**L-serine ammonia-lyase (SGSM2) in Sus scrofa**

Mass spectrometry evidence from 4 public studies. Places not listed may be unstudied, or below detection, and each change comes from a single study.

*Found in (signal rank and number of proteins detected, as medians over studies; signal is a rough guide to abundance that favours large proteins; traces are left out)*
cerebral cortex | rank 1300 of 4600 (1 study)
sperm | rank 880 of 1800 (1 study)
caudate nucleus | rank 1600 of 5100 (1 study)
sperm | rank 1000 of 1700 (1 study)
liver | rank 2200 of 5600 (1 study)